IBA57, Iron-sulfur cluster assembly factor IBA57, mitochondrial, Homo sapiens (entries 1 to 255 of 511)

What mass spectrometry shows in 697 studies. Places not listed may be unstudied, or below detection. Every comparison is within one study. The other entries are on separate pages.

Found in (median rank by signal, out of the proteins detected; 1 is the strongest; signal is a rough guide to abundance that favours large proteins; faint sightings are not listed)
• pancreatic stroma — #64 of 5300 (1 study)
• intestine — #380 of 2600 (1 study)
• exocrine pancreas parenchyma — #630 of 5900 (1 study)
• jejunal enterocytes — #890 of 6200 (1 study)
• occipital artery — #760 of 4200 (1 study)
• iPSC-derived midbrain progenitor cells — #970 of 6700 (1 study)
• interventricular septum — #1000 of 5400 (1 study)
• left ventricle — #1000 of 5000 (5 studies, 860 to 1400)
• skin tumor — #1200 of 6500 (1 study)
• adrenal gland — #1200 of 6900 (2 studies, 1000 to 1400)
• D283 Med cells — #1500 of 9600 (1 study)
• left ventricle myocardium — #820 of 2700 (2 studies, 760 to 880)
• kidney tubules — #1100 of 5000 (1 study)
• temporal artery — #1000 of 4200 (1 study)
• patient-derived tumoroids — #1300 of 6600 (1 study)
• heart left ventricle — #1100 of 4300 (4 studies, 960 to 2200)
• jejunal mucosa — #1400 of 6400 (1 study)
• PSN1 cells — #1600 of 8900 (1 study)
• jejunal enteroids — #1400 of 6700 (1 study)
• exocrine pancreas — #1400 of 5800 (2 studies, 1300 to 1500)
• heart — #1200 of 4200 (3 studies, 1100 to 1800)
• right ventricle myocardium — #960 of 2600 (1 study)
• kidney tubulointerstitium — #1600 of 6800 (1 study)
• myocardium — #1000 of 2800 (1 study)
• Flp-In T-REx 293 cells — #1900 of 8300 (1 study)
• right atrium — #1500 of 5200 (2 studies, 1400 to 1600)
• hepatocytes — #1200 of 3500 (7 studies, 910 to 1600)
• left atrium — #1600 of 5300 (1 study)
• adipocytes — #1300 of 3700 (2 studies, 1300 to 1400)
• liver endothelial cells — #2000 of 8400 (1 study)
• Merkel cell carcinoma xenograft tumor (Homo sapiens with Mus musculus) — #2300 of 11000 (1 study)
• kidney — #1300 of 3600 (6 studies, 790 to 1900)
• skeletal muscle — #1200 of 3000 (9 studies, middle half 1200 to 1400)
• lung adenocarcinoma cells — #1900 of 7100 (2 studies, 1800 to 2000)
• LS180 cells — #2400 of 11000 (1 study)
• HBLAK cells — #1100 of 2400 (1 study)
• skeletal muscle fibers — #1100 of 2200 (3 studies, 750 to 1200)
• 2-cell embryo — #1900 of 6100 (1 study)
• tubulointerstitium — #860 of 1300 (1 study)
• liver — #1700 of 4700 (19 studies, middle half 1400 to 2200)
• HEK293T cells (Homo sapiens with Severe acute respiratory syndrome coronavirus 2) — #1800 of 5200 (1 study)
• dentate gyrus — #1700 of 4900 (1 study)
• sperm — #1600 of 4500 (6 studies, 1400 to 2900)
• iPSC-derived cardiomyocytes — #1900 of 6000 (5 studies, 1500 to 4200)
• colon submucosa/wall — #1300 of 3000 (1 study)
• TT cells — #2200 of 8100 (1 study)
• primary hepatocytes — #1800 of 5400 (2 studies, 1700 to 1900)
• T-REx-293 cells — #2100 of 7100 (2 studies)
• blood outgrowth endothelial cells — #2300 of 8300 (1 study)
• HepG2 cells — #2100 of 6700 (17 studies, middle half 1700 to 2600)
• right atrial appendage — #1600 of 3900 (1 study)
• cultured breast cell line — #2100 of 6900 (1 study)
• aortic endothelial cells — #2300 of 8600 (1 study)
• PEO1 cells — #2000 of 6300 (1 study)
• kidney endothelial cells — #2400 of 8500 (1 study)
• soleus muscle — #1800 of 4700 (2 studies, 1000 to 2500)
• prostate tumor orthograft (Homo sapiens with Mus musculus) — #1400 of 3000 (1 study)
• breast tumor — #1800 of 4900 (3 studies, 1200 to 2300)
• lung endothelial cells — #2400 of 8500 (1 study)
• brain endothelial cells — #2400 of 8500 (1 study)
• JHOC-5 cells — #2200 of 6900 (2 studies, 1400 to 3000)
• left atrial appendage — #1200 of 2200 (1 study)
• KM12C cells — #2200 of 6800 (1 study)
• HEK293 Flp-In cells — #2500 of 8400 (1 study)
• kidney cortex — #1900 of 4600 (2 studies, 1300 to 2400)
• THP-1 macrophages — #2000 of 5500 (4 studies, 1600 to 3400)
• cardiac endothelial cells — #2500 of 8400 (1 study)
• placental villi (Homo sapiens with Zika virus) — #1600 of 3200 (1 study)
• NCI-H660 cells — #2700 of 9500 (1 study)
• colon goblet cells — #2300 of 6800 (1 study)
• colorectal adenoma — #2000 of 5200 (2 studies)
• bone marrow reticulocytes — #1200 of 1700 (1 study)
• hippocampal graft (Homo sapiens with Mus musculus) — #2400 of 7600 (1 study)
• MDA-MB-435 cells — #1300 of 2000 (1 study)
• NCI-H929 cells — #2600 of 8500 (1 study)
• pancreatic islets — #2100 of 5800 (2 studies, 2100 to 2200)
• frontal cortex — #2100 of 5500 (2 studies)
• H460 cells — #2300 of 6500 (1 study)
• medulloblastoma — #2500 of 7700 (2 studies, 2400 to 2600)
• anterior lens capsule — #2100 of 5500 (1 study)
• memory T cells — #2100 of 5500 (1 study)
• intestinal epithelial cell monolayers — #2100 of 5500 (1 study)
• medulloblastoma tumor — #2600 of 8300 (1 study)
• prostate cancer organoids — #2400 of 7100 (1 study)
• CA1 region of hippocampus — #2100 of 5300 (1 study)
• NUGC-4 cells — #1400 of 2300 (1 study)
• chronic lymphocytic leukemia cells — #1800 of 3800 (3 studies, 1700 to 1900)
• AML cells — #2300 of 6000 (3 studies, 2000 to 2400)
• muscle-tendon tissue — #1600 of 3000 (1 study)
• pancreatic cancer cells — #2300 of 6300 (3 studies, 1600 to 3600)
• LNCaP AI cells — #2400 of 6700 (1 study)
• substantia nigra — #2100 of 5000 (2 studies, 1700 to 2400)
• liver metastasis — #2500 of 7000 (1 study)
• cerebellum — #1800 of 3700 (4 studies, 1300 to 2600)
• EGI-1 cells — #2300 of 5800 (1 study)
• perirhinal cortex — #2100 of 4900 (1 study)
• enteroids — #2400 of 6300 (1 study)
• entorhinal cortex — #2100 of 4800 (1 study)
• KYSE-270 cells — #2700 of 8300 (1 study)
• placental villi — #1700 of 3200 (1 study)
• leukemic stem/progenitor cells — #2700 of 7800 (1 study)
• hepatocyte spheroids — #1700 of 3200 (3 studies, 1600 to 1800)
• LNCaP cells — #2400 of 6300 (5 studies, 1300 to 3000)
• SW1463 cells — #2800 of 8600 (1 study)
• HEK293T cells — #2300 of 5800 (31 studies, middle half 1900 to 2700)
• AML blasts — #2300 of 5800 (2 studies, 1500 to 3200)
• testis — #1400 of 2000 (1 study)
• rectal cancer — #1900 of 4000 (1 study)
• transplanted colon organoids — #2100 of 4700 (1 study)
• mobilized peripheral blood CD34+ cells — #2800 of 8300 (1 study)
• HL-60 cells — #2300 of 5700 (3 studies, 2200 to 2800)
• cultured cancer cells — #2800 of 8300 (1 study)
• HEK293 cells — #2600 of 6800 (36 studies, middle half 1900 to 3000)
• colon organoids — #2700 of 7500 (1 study)
• germinal vesicle oocytes — #2400 of 6000 (1 study)
• lymphoma cell lines — #3000 of 9100 (1 study)
• 293T cells — #2700 of 7600 (1 study)
• differentiated neural progenitor cells — #2400 of 5900 (1 study)
• IMR-90 cells — #2700 of 7500 (1 study)
• AGS cells — #2300 of 5300 (3 studies, 2100 to 3000)
• SW48 cells — #1800 of 3400 (1 study)
• C-28/I2 cells — #2000 of 3800 (1 study)
• OE19 cells — #1800 of 3200 (1 study)
• cancer cell lines — #2600 of 6600 (1 study)
• 293T cells (Homo sapiens with Severe acute respiratory syndrome coronavirus 2) — #2800 of 7600 (1 study)
• pancreas — #2200 of 4500 (5 studies, 1500 to 3000)
• Caco-2 cells — #2200 of 4900 (4 studies, 920 to 3300)
• Flp-In 293 cells — #2800 of 7700 (1 study)
• OE33 cells — #2400 of 5500 (1 study)
• lung — #3000 of 8800 (3 studies, 2600 to 4700)
• naive T cells — #2400 of 5400 (1 study)
• epidermal keratinocytes — #1900 of 3400 (2 studies, 1800 to 2000)
• esophagus — #2500 of 5800 (3 studies, 1900 to 3100)
• iPSC-derived macrophages — #2800 of 7200 (2 studies, 2100 to 3400)
• cerebral cortex — #2500 of 5500 (5 studies, 1300 to 3400)
• granulosa cells — #2500 of 5700 (1 study)
• LS1034 cells — #3000 of 7900 (1 study)
• SU.86.86 cells — #3000 of 7900 (1 study)
• Huh1 cells — #2600 of 5900 (2 studies, 2400 to 2800)
• colon — #2200 of 4400 (5 studies, 2000 to 2800)
• iPSC-derived retinal pigment epithelium — #2900 of 7600 (1 study)
• acute myeloid leukemia cells — #2200 of 4300 (1 study)
• SK-MEL-2 cells — #2700 of 6600 (1 study)
• BT-474 cells — #2600 of 5800 (4 studies, 2500 to 2900)
• umbilical vein endothelial cells — #2500 of 5500 (2 studies, 2200 to 2900)
• MEG-01 cells — #2900 of 7300 (2 studies, 2500 to 3300)
• HepAD38 cells — #2300 of 4400 (1 study)
• HT-29 cells — #3000 of 7500 (5 studies, 2200 to 4200)
• CD3+ T cells — #1900 of 3100 (1 study)
• OMM2.3 cells — #2000 of 3300 (1 study)
• MCF10A cells — #3000 of 7200 (5 studies, 1500 to 3800)
• endometrium — #2200 of 4000 (1 study)
• KM12SM cells — #2900 of 6700 (1 study)
• SK-BR-3 cells — #2300 of 4400 (2 studies, 1800 to 2900)
• macrophages — #2100 of 3600 (2 studies, 1600 to 2600)
• imBMEP-A cells — #2100 of 3500 (1 study)
• liver sinusoidal endothelial cells — #2900 of 6800 (1 study)
• K562 cells — #3000 of 6900 (15 studies, middle half 2700 to 3400)
• T47D cells — #2700 of 5600 (3 studies, 2500 to 2800)
• U2OS cells — #2900 of 6700 (12 studies, middle half 2600 to 3600)
• peripheral blood leukemia cells — #2700 of 5600 (3 studies, 2400 to 3300)
• gastric cancer cell lines — #3100 of 7500 (1 study)
• skull — #2600 of 5100 (1 study)
• Caco-2 cells (Homo sapiens with Severe acute respiratory syndrome coronavirus 2) — #2800 of 5900 (2 studies, 2300 to 3300)
• 1321N1 cells — #3800 of 11000 (1 study)
• OPM-2 cells — #3300 of 8100 (1 study)
• skin — #2600 of 5000 (4 studies, 2400 to 2600)
• regulatory T cells — #2000 of 3100 (1 study)
• A673 cells — #2800 of 5900 (2 studies, 2700 to 2900)
• H441 cells — #3200 of 7700 (2 studies, 3000 to 3500)
• SW480 cells — #3200 of 7400 (6 studies, 1600 to 5000)
• liver spheroids — #2800 of 5900 (1 study)
• peripheral blood AML blasts — #2700 of 5500 (1 study)
• JJN-3 cells — #3400 of 8400 (1 study)
• conventional CD4+ T cells — #2000 of 3000 (1 study)
• limbal epithelial stem cells — #2400 of 4100 (1 study)
• thoracic aorta — #3100 of 6800 (1 study)
• PC-3 cells — #3100 of 6900 (7 studies, 2000 to 3400)
• peripheral blood leukocytes — #2400 of 4100 (1 study)
• SK-MEL-28 cells — #3100 of 7000 (2 studies, 2100 to 4100)
• pancreatic stellate cells — #2400 of 4200 (1 study)
• cardiac organoids — #2700 of 5200 (2 studies, 2600 to 2800)
• NALM-6 cells — #3400 of 8100 (1 study)
• articular chondrocytes — #3200 of 7200 (1 study)
• H1299 cells — #3200 of 7500 (2 studies, 2800 to 3700)
• CD4+CCR6+ T cells — #2600 of 5000 (1 study)
• GP2d cells — #3000 of 6200 (1 study)
• hepatic stellate cells — #3000 of 6400 (1 study)
• ABC-1 cells — #2200 of 3300 (1 study)
• intestinal organoid monolayers (Homo sapiens with microbial community) — #3000 of 6300 (1 study)
• Calu-3 cells (Homo sapiens with Severe acute respiratory syndrome coronavirus 2) — #3300 of 7400 (4 studies, 2700 to 3800)
• A431 cells — #3400 of 7900 (3 studies, 2800 to 5500)
• 22Rv1 cells — #2900 of 6000 (4 studies, 1800 to 4700)
• Huh7 cells (Homo sapiens with Severe acute respiratory syndrome coronavirus 2) — #2900 of 5900 (2 studies, 2600 to 3300)
• fibroblasts — #3300 of 7600 (1 study)
• induced hepatocytes — #2900 of 5900 (1 study)
• Huh7 xenograft tumor (Homo sapiens with Mus musculus) — #2500 of 4400 (1 study)
• ovarian carcinoma — #2500 of 4400 (1 study)
• HMC3 cells — #3500 of 8100 (2 studies, 3400 to 3600)
• Ramos cells — #3200 of 6700 (2 studies, 2700 to 3600)
• ovarian tumor — #3300 of 7300 (3 studies, 3100 to 4000)
• prefrontal cortex — #3600 of 8500 (1 study)
• LM3 cells — #2800 of 5300 (1 study)
• prostate cancer cells — #3600 of 8400 (2 studies, 3300 to 3800)
• T cells — #2800 of 5100 (3 studies, 1700 to 2800)
• Calu-3 cells — #3400 of 7400 (2 studies, 3300 to 3400)
• Hs 578T cells — #2900 of 5500 (1 study)
• microglia — #3300 of 7200 (1 study)
• Panc-1 cells — #3500 of 7800 (3 studies, 3100 to 3900)
• colorectal tumor — #3900 of 10000 (1 study)
• pancreatic tumor epithelium — #2200 of 3200 (1 study)
• hippocampus — #2700 of 4800 (3 studies, 2400 to 3200)
• iPSC-derived cortical neurons — #2700 of 4600 (1 study)
• melanoma — #3100 of 6100 (2 studies, 2900 to 3200)
• myotubes — #2700 of 4800 (1 study)
• organotypic epidermis — #3200 of 6700 (1 study)
• stem cell-derived cardiomyocyte aggregates — #2500 of 4000 (1 study)
• ME-1 cells — #3000 of 5800 (1 study)
• telencephalic organoids — #3100 of 5900 (1 study)
• THP-1 cells — #3100 of 6000 (11 studies, middle half 2200 to 3400)
• craniopharyngioma — #2400 of 3600 (1 study)
• BE(2)-C cells — #3500 of 7400 (1 study)
• OECM-1 cells — #3300 of 6700 (1 study)
• colon mucosa — #2500 of 3700 (4 studies, 2100 to 3200)
• subcutaneous adipose tissue — #2800 of 4800 (2 studies, 2600 to 3000)
• iPSC-derived neurons — #3500 of 7500 (4 studies, 3000 to 4600)
• brain — #2900 of 5100 (3 studies, 1700 to 3300)
• Jurkat cells — #3500 of 7500 (8 studies, middle half 3300 to 3900)
• temporal lobe — #2500 of 3800 (1 study)
• CD34+ hematopoietic stem/progenitor cells — #3400 of 7000 (1 study)
• mammary xenograft tumor (Homo sapiens with Mus musculus) — #3700 of 8100 (1 study)
• breast — #3300 of 6600 (2 studies, 2700 to 3900)
• SNU-C5 cells (Homo sapiens with Escherichia coli) — #3900 of 9100 (1 study)
• HUVEC — #3900 of 8900 (2 studies, 2500 to 5200)
• A375 cells — #3200 of 6100 (11 studies, middle half 3000 to 3800)
• A1847 cells — #2700 of 4400 (1 study)
• lung microvascular endothelial cells — #2800 of 4600 (1 study)
• LS174T cells — #3200 of 6000 (1 study)
• SW620 cells — #3400 of 6800 (3 studies, 2500 to 3700)
• colorectal cancer organoids — #3300 of 6300 (2 studies, 2600 to 4000)
• QBI-293 cells — #3400 of 7000 (1 study)
• blastocyst — #3100 of 5800 (1 study)
• pelvis — #3000 of 5400 (1 study)
• HaCaT cells — #3900 of 9000 (2 studies, 3800 to 4000)
• pancreatic neuroendocrine neoplasm — #3500 of 7000 (1 study)
• DLD-1 cells — #3900 of 8900 (3 studies, 3100 to 4100)
• cerebral organoids — #3500 of 7200 (4 studies, 2400 to 4500)
• proximal tubular epithelial cells — #3300 of 6400 (1 study)
• embryonic stem cells — #3500 of 7200 (5 studies, 2800 to 5400)
• LGG275 astrocytoma cells — #3000 of 5300 (1 study)
• MCF-7 cells — #3500 of 7200 (13 studies, middle half 2800 to 4000)
• COR-L24 cells — #3900 of 8500 (1 study)
• OVSAHO cells — #3000 of 5000 (1 study)
• HT-1080 cells — #3800 of 8200 (3 studies, 1600 to 4200)
• iPSC-derived microglia — #3400 of 6700 (2 studies, 2800 to 4000)